**lamb4 Laminin subunit beta-4, Danio rerio**

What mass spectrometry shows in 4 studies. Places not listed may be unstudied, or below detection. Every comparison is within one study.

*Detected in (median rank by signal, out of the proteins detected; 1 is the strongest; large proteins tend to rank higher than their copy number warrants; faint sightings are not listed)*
• larval trunk	rank 840 of 5700 (1 study)
• embryo	rank 1900 of 4600 (2 studies, 810 to 3000)
• larva	rank 2300 of 6000 (1 study)